== Uncharacterized protein (CTHT_0056830), Chaetomium thermophilum ==

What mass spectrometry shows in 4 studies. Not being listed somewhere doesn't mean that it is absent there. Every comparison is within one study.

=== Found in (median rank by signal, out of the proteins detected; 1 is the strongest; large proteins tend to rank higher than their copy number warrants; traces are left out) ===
- mycelium  no. 1500 of 3700 (1 study)
- cultured cells  no. 2200 of 5000 (1 study)

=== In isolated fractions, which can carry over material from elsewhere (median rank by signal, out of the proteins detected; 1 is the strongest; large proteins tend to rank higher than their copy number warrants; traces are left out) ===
- cultured cells, high-molecular-weight SEC fractions  no. 700 of 3000 (1 study)

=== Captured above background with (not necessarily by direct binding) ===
- Naa15 pull-down vs untagged wild-type control [IgG-Sepharose TAP pull-outs from mycelium of Chaetomium thermophilum]: 2.1-fold (n=3)